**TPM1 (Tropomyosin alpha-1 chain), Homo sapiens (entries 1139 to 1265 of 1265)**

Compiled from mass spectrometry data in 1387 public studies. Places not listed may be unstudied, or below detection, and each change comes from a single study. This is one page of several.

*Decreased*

  PMA vs untreated [human MO3.13 oligodendroglial cell line]: 1.6× (n=3)
  differentiation time point 10 vs time point 1 [human iPSC-derived patterned motor neurons]: 3.1× (n=2)
  CAF-induced MDSC vs immature dendritic cells [monocyte-derived myeloid cells from healthy human blood donors]: 4.6× (n=3)
  day 21 neural stem cells vs day 0 iPSCs [3D neural stem cell spheroids derived from human SBAD2 iPSCs by neural induction vs human SBAD2 induced pluripotent stem cells]: 4.7× (n=5)
  amyotrophic lateral sclerosis vs control [post-mortem olfactory bulb of human adults]: 1.7× (n=8)
  day 59 duct-like organoids vs day 13 pancreatic progenitors [pancreatic cells differentiated in vitro from human embryonic stem cell line HUES8]: 2.5× (n=3)
  PC3 prostate cancer cells vs benign RWPE-1 cells, both in MEM [human PC3 prostate cancer cells vs human RWPE-1 benign prostate epithelial cells]: 4.5× (n=3)
  enlarged cells vs contact-inhibited cells, both in palbociclib for 6 days [human RPE1 cells arrested in G1 with palbociclib]: 1.6× (n=3)
  FLCN knockout vs FLCN wild-type [human RPTEC/TERT1 renal proximal tubular epithelial cells]: 3.2× (n=3)
  10 µM TBBPS vs DMSO (4 days) [in vitro differentiated human SGBS adipocytes]: 4× (n=4)
  rosiglitazone vs DMSO (8 days) [in vitro differentiated human SGBS adipocytes]: 3.2× (n=3)
  10 µM TBBPS vs DMSO (8 days) [in vitro differentiated human SGBS adipocytes]: 1.9× (n=4)
  10 µM TCBPS vs DMSO (8 days) [in vitro differentiated human SGBS adipocytes]: 2.8× (n=4)
  differentiated vs undifferentiated, wild type [human SH-SY5Y neuroblastoma cells]: 1.6× (n=3)
  retinoic acid then retinoic acid plus TPA in 10% FBS for 6 days vs undifferentiated [human SH-SY5Y neuroblastoma cells]: 2.1× (n=3)
  retinoic acid in 3% FBS for 6 days vs undifferentiated [human SH-SY5Y neuroblastoma cells]: 2.1× (n=3)
  retinoic acid then retinoic acid plus TPA in 3% FBS for 6 days vs undifferentiated [human SH-SY5Y neuroblastoma cells]: 2.3× (n=3)
  lesional vs normally looking skin of psoriasis patients [skin biopsies of human volunteers and psoriasis patients]: 1.7× (n=5)
  2 days after wounding vs 1 day after wounding [full-thickness skin biopsies from leg wounds of healthy older adults]: 1.8× (n=14)
  7 days after wounding vs 1 day after wounding [full-thickness skin biopsies from leg wounds of healthy older adults]: 2.9× (n=14)
  CDS2 knockout vs control sgRNA [human SK-MEL-2 melanoma cells]: 1.7× (n=4)
  PRDX6 knockout vs wild type [human SNU475 hepatocarcinoma cells]: 1.6× (n=4)
  periprosthetic joint infection vs non-infectious arthroplasty failure [sonicate fluid from arthroplasty components removed at revision surgery from people]: 2.2× (n=24)
  DOT1L inhibitor plus EZH2 inhibitor vs DMSO [human SU-DHL-6 diffuse large B cell lymphoma cells]: 1.8× (n=4)
  SW620 vs SW480 cells [human SW620 colorectal adenocarcinoma cells vs human SW480 colorectal adenocarcinoma cells]: 1.7× (n=3)
  GPX1 shRNA knockdown vs non-targeting control shRNA [human T-5H-FC#1 myxoid liposarcoma model cells transduced with lentiviral shRNA, grown as adherent monolayer cultures]: 2.7× (n=3)
  32 °C vs 37 °C in CPSF6 knockdown cells [human U-2 OS osteosarcoma cells]: 1.6× (n=4)
  1 mM glyoxal (48 h) vs untreated [primary human umbilical vein endothelial cells (HUVEC)]: 2.4× (n=4)
  1 mM glyoxal (48 h) vs untreated [primary human umbilical vein endothelial cells (HUVEC) cultured in vitro]: 2.9× (n=4)
  laminar shear stress vs static [human umbilical vein endothelial cells (HUVEC) cultured under flow or static conditions]: 1.7× (n=4)
  TBXT-inhibiting DARPin D4 vs control DARPin E3_5, both with non-targeting sgRNA [human UM-Chor1 chordoma cells expressing Cas9]: 2× (n=3)

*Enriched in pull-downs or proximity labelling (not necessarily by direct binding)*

  FLAG-PLIN5(Δ461-463) pull-down vs FLAG-β-Gal pull-down [anti-FLAG pull-downs from human AC16 cardiomyocytes]: 2.4× (n=3)
  6psHA pull-down vs biotin alone [pull-downs with NeutrAvidin beads from lysates of human bone marrow stromal cells]: quantified only in 6psHA (n=5)
  ppsHA pull-down vs biotin alone [pull-downs with NeutrAvidin beads from lysates of human bone marrow stromal cells]: quantified only in ppsHA (n=5)
  StcE E447D pull-down vs unenriched lysate [StcE E447D mucin pull-downs from human Capan-2 pancreatic cancer cell lysate vs human Capan-2 pancreatic cancer cell lysate]: 340× (n=3)
  mEGFP-STXBP5 VAMP-like domain pull-down vs mEGFP alone [GFP-nanobody pull-downs from human endothelial cells expressing mEGFP-tagged proteins]: 3.1× (n=3)
  GFP-METTL9 pull-down vs GFP alone [GFP-Trap pull-downs from human HEK-293 T-REx Flp-In cells]: quantified only in GFP-METTL9 (n=3)
  APEX2-ULK1 vs APEX2 alone, both with FIP200 siRNA [APEX2 proximity-labelling streptavidin pull-downs from human HEK293 Flp-In T-REx cells]: 4.2× (n=3)
  EGFP-MAST1 truncation mast27 pull-down vs EGFP alone [GFP-Trap pull-downs from human HEK293 cells overexpressing EGFP-tagged constructs]: 21× (n=3)
  EGFP-MAST1 truncation mast116 pull-down vs EGFP alone [GFP-Trap pull-downs from human HEK293 cells overexpressing EGFP-tagged constructs]: 16× (n=3)
  EGFP-MAST1 truncation mast168 pull-down vs EGFP alone [GFP-Trap pull-downs from human HEK293 cells overexpressing EGFP-tagged constructs]: 25× (n=3)
  anti-GFP vs anti-IgG pull-down, cells expressing GFP [immunoprecipitates from human HEK293T cells]: 3.3× (n=3)
  induced MC089-FLAG pull-down vs empty vector pull-down [anti-FLAG pull-downs from human HEK293T cells]: 2.1× (n=4)
  AKAP2 pull-down vs empty vector pull-down [Strep-Tactin pull-downs from human HEK293T cells]: quantified only in AKAP2 bait (n=3)
  MCP-BEL1-VP16x2 pull-down vs unfused MCP pull-down [anti-FLAG pull-downs from human HEK293T cells expressing dCas9 and a CXCR4-targeting gRNA]: quantified only in BEL1-VP16x2 (n=4)
  MCP-VP16x2-BEL1 pull-down vs unfused MCP pull-down [anti-FLAG pull-downs from human HEK293T cells expressing dCas9 and a CXCR4-targeting gRNA]: quantified only in VP16x2-BEL1 (n=4)
  MCP-VIRF2-ICP4-11-MLLx3 pull-down vs unfused MCP pull-down [anti-FLAG pull-downs from human HEK293T cells expressing dCas9 and a CXCR4-targeting gRNA]: quantified only in VIRF2-ICP4-MLLx3 (n=4)
  His-VHHp62 pull-down vs beads without VHHp62 [anti-His magnetic bead pull-downs from lysates of human Huh7 cells]: 2× (n=3)
  anti-G9a pull-down vs control IgG pull-down [immunoprecipitates from human induced pluripotent stem cells]: 5.3× (n=3, technical repeats)
  StcE E447D pull-down vs unenriched lysate [StcE E447D mucin pull-downs from human K562 leukemia cell lysate vs human K562 leukemia cell lysate]: 33× (n=3)
  His6-Max pull-down vs His6-GFP control pull-down [His6-tagged bait pull-downs on m-IMAC columns from human MCF-7 cell lysate]: 3.2× (n=3, technical repeats)
  MFN2 pull-down vs IgG control pull-down, in wild-type cells [anti-MFN2 immunoprecipitations from human MShef11 embryonic stem cells vs anti-IgG control immunoprecipitations from human MShef11 embryonic stem cells]: 11× (n=3)
  673A-Ald probe pull-down vs DMSO no-probe control [streptavidin pull-downs from human cells with doxycycline-induced NRAS Q61R expression after 14 days of senescence induction]: 2.7× (n=4)
  StcE E447D pull-down vs unenriched lysate [StcE E447D mucin pull-downs from human OVCAR-3 ovarian cancer cell lysate vs human OVCAR-3 ovarian cancer cell lysate]: 380× (n=3)
  Flag-VHL pull-down vs control pull-down [anti-FLAG pull-downs from human RCC4 cells]: 4.3× (n=3)
  TurboID-TRIM52 pull-down vs TurboID-EGFP pull-down, both untreated [streptavidin pull-downs of biotinylated proteins from human RKO cells expressing TurboID-TRIM52 vs streptavidin pull-downs of biotinylated proteins from human RKO cells expressing TurboID-EGFP]: 3.6× (n=3)
  StcE E447D pull-down vs unenriched lysate [StcE E447D mucin pull-downs from human SK-BR-3 breast cancer cell lysate vs human SK-BR-3 breast cancer cell lysate]: 210× (n=3)
  Env BioID vs negative control [BioID proximity-labelled proteins from human T-REx HEK293 cells]: 7.3× (n=4)
  FRS2-APEX2 pull-down vs FRS2-mNeonGreen no-APEX control, in serum-free medium [streptavidin pull-downs of biotin-phenol-labeled proteins from human UW228 medulloblastoma cells expressing FRS2 fusions]: quantified only in APEX2 serum-free (n=3)

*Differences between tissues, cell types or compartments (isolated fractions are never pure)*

  embryonal carcinoma cells vs foreskin fibroblasts [Homo sapiens]: 3.2× higher (n=3)
  primary adipocytes vs stromal vascular fraction [Homo sapiens]: 8.5× lower (n=7)
  anion exchange early peak vs protein extract [guanidine-HCl extracts of thoracic aortic aneurysm tissue from patients]: 17× higher (n=3)
  anion exchange late peak vs early peak [guanidine-HCl extracts of thoracic aortic aneurysm tissue from patients]: 16× lower (n=3)
  heparin cation exchange peak vs protein extract [guanidine-HCl extracts of thoracic aortic aneurysm tissue from patients]: 190× lower (n=4)
  CAF secretome vs colorectal cancer cell secretome [Homo sapiens culture medium]: 4.4× higher (n=9)
  cancer-associated fibroblasts vs cancer cell lines [Homo sapiens]: 23× higher (n=3)
  artery vs adjacent parenchyma, non-demented control [Homo sapiens]: 5.5× higher (n=4)
  isolated cerebral vessels vs bulk cortical tissue [cortical brain tissue of healthy adult humans]: 16× higher (n=4)
  cultured fibroblasts vs cultured keratinocytes [Homo sapiens]: 3.2× higher (n=5)
  supermeres vs extracellular vesicle pellet, 2D culture [conditioned medium of human DiFi colorectal cancer cells]: 5.1× higher (n=3)
  supermeres vs extracellular vesicle pellet, 3D culture [conditioned medium of human DiFi colorectal cancer cells]: 2.4× higher (n=3)
  embryonic stem cells vs foreskin fibroblasts [Homo sapiens]: 4.2× higher (n=3)
  fibroblasts vs embryonic stem cells [Homo sapiens]: 1.5× higher (n=3)
  fibroblastic foci vs IPF alveoli [laser-capture microdissected formalin-fixed lung tissue from humans]: 12× higher (n=12)
  fibroblasts vs iPSCs [Homo sapiens]: 2.6× higher (n=3)
  foreskin fibroblasts vs H9 embryonic stem cells [Homo sapiens]: 2.2× higher (n=3)
  foreskin fibroblasts vs HS980 embryonic stem cells [Homo sapiens]: 1.7× higher (n=3)
  nuclear vs cytoplasmic fraction, mock-infected [Homo sapiens foreskin fibroblasts]: 3.3× higher (n=3)
  tumor cell regions vs cancer-associated fibroblast regions [Homo sapiens]: 53× lower (n=3)
  yellow vs red HAVOC partition [FFPE IDH-wild-type glioblastoma tissue sections]: 1.7× higher (n=3)
  HBMEC/ciB vs hCMEC/D3 plasma membrane [Homo sapiens plasma membrane]: 3.3× lower (n=3)
  HCT116 vs HCT15 cells, both with BSA vehicle [Homo sapiens]: 1.5× lower (n=6)
  nuclear fraction vs cytoplasmic fraction [Homo sapiens HEK293F cells]: 2.5× higher (n=4)
  hepatic stellate cells vs hepatocytes [Homo sapiens]: 47× higher (n=3)
  HepG2 cells vs PH5CH hepatocytes [Homo sapiens]: 12× lower (n=3)
  HLE cells vs PH5CH hepatocytes [Homo sapiens]: 2× lower (n=3)
  HT-29 cells vs iPSCs [Homo sapiens]: 5.6× lower (n=3)
  HUVECs vs iPSCs [Homo sapiens]: 7.8× lower (n=3)
  hiPS cells vs HEK293 cells, both carrying inducible KRAB-dCas9 [Homo sapiens]: 14× higher (n=3)
  neurites vs somata, wild-type ZNF804A [Homo sapiens iPSC-derived cortical neurons]: 2.1× higher (n=5)
  100,000 g pellet vs 10,000 g pellet [extracellular vesicles from conditioned medium of human Jurkat cells]: 1.6× lower (n=3)
  KURAMOCHI vs OVSAHO cells [Homo sapiens]: 15× higher (n=6)
  KURAMOCHI vs NIHOVCAR3 cells [Homo sapiens]: 5.5× higher (n=6)
  KURAMOCHI vs CAOV3 cells [Homo sapiens]: 11× higher (n=6)
  CD44-negative GLAST-negative oligodendrocyte-like cells vs CD44-positive GLAST-positive astrocyte-like cells [sorted cells of the IDH1-mutant astrocytoma-derived line LGG275 after growth factor withdrawal]: 2× lower (n=3)
  MoVes vs small EVs [extracellular vesicles from human MDA-MB-231 breast cancer cells]: 6.1× higher (n=3)
  extracellular vesicle fraction vs soluble factor fraction [serum-free conditioned medium of human MRC5 lung fibroblasts]: 6.4× lower (n=5)
  hSYN1::dTomato+ neurons vs SOX2::EGFP+ progenitors at day 40 [Homo sapiens]: 1.9× lower (n=3)
  hSYN1::dTomato+ neurons vs SOX2::EGFP+ progenitors at day 120 [Homo sapiens]: 1.3× higher (n=3)
  stroma vs tumor epithelium [Homo sapiens]: 9.2× higher (n=15)
  PC3 vs 22RV1 cells, both vehicle controls in full medium [Homo sapiens]: 1.9× lower (n=2)
  RKO cells vs iPSCs [Homo sapiens]: 4.9× lower (n=3)
  SCC-25 cells vs HSC-6 cells [Homo sapiens]: 2× lower (n=3)
  type II vs type I fibers, before training [Homo sapiens skeletal muscle]: 1.6× higher (n=12)
  fast-twitch vs slow-twitch fibers, before training [Homo sapiens skeletal muscle fibers]: 2.3× higher (n=5)
  skull vs pelvis [Homo sapiens]: 1.7× higher (n=15)
  tumor cell compartment vs stroma compartment, primary tumor [Homo sapiens]: 31× lower (n=12)
  spinal cord vs cerebral cortex [formalin-fixed paraffin-embedded mid-gestation human fetal brain tissue (14-16 gestational weeks)]: 3.2× higher (n=6)
  fibroblast-like synoviocytes vs mesenchymal stromal cells [Homo sapiens]: 8.3× lower (n=5)
  extracellular vesicles vs whole cell lysate [Homo sapiens trophectoderm stem cells]: 4.3× lower (n=6)
  type 2 vs type 1 fibres, before training [Homo sapiens]: 1.6× higher (n=5)

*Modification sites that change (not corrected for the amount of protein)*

  K128 ubiquitylation (GlyGly on lysine) (P09493): atrial fibrillation vs sinus rhythm [left atrial appendage tissue of patients undergoing cardiac valve surgery]: 1.9× lower (n=3)
  K140 ubiquitylation (GlyGly on lysine) (P09493): atrial fibrillation vs sinus rhythm [left atrial appendage tissue of patients undergoing cardiac valve surgery]: 1.6× lower (n=3)
  K189 ubiquitylation (GlyGly on lysine) (P09493): atrial fibrillation vs sinus rhythm [left atrial appendage tissue of patients undergoing cardiac valve surgery]: 2× lower (n=3)
  K213 ubiquitylation (GlyGly on lysine) (P09493): atrial fibrillation vs sinus rhythm [left atrial appendage tissue of patients undergoing cardiac valve surgery]: 1.9× lower (n=3)
  K48 acetylation (P09493): HDAC3 knockout with catalytically inactive HDAC3 vs wild type [human HAP1 cells]: 1.6× lower (n=3)
  K77 ubiquitylation (GlyGly on lysine) (P09493): atrial fibrillation vs sinus rhythm [left atrial appendage tissue of patients undergoing cardiac valve surgery]: 2.8× lower (n=3)
  S174 phosphorylation (P09493): advanced heart failure vs non-failing control [left ventricle myocardium of adult humans]: 2.6× lower (n=8)
  S174 phosphorylation (P09493): differentiated adipocytes (solvent) vs preadipocytes [differentiated human SGBS adipocytes at day 12 vs human SGBS preadipocytes]: 5.3× lower (n=4)
  S206 phosphorylation (P09493): advanced heart failure vs non-failing control [left ventricle myocardium of adult humans]: 1.8× lower (n=8)
  S252 phosphorylation (P09493): advanced heart failure vs non-failing control [left ventricle myocardium of adult humans]: 1.8× lower (n=8)
  S283 phosphorylation (P09493): 10% serum (10 min) vs untreated [human cardiac myocytes (HCM) in culture]: 21× lower (n=4)
  S87 phosphorylation (P09493): CRP-XL (10 µg/ml, 5 min) vs resting [washed blood platelets from healthy adult volunteers]: 1.3× lower (n=5)
  S87 phosphorylation (P09493): DYRK1A(WT)-SFB overexpression vs parental [human RPE-1 retinal pigment epithelial cells]: 2× higher (n=4)
  S87 phosphorylation (P09493): kinase-dead DYRK1A(K188R)-SFB vs wild-type DYRK1A-SFB overexpression [human RPE-1 retinal pigment epithelial cells]: 1.6× lower (n=4)
  S87 phosphorylation (P09493): 4 days vs 0 min of differentiation [human pluripotent stem cells differentiating into cerebral organoids]: 1.4× higher (n=4)
  Y162 phosphotyrosine (P09493): CRP-XL (10 µg/ml, 5 min) vs resting [washed blood platelets from healthy adult volunteers]: 1.4× higher (n=5)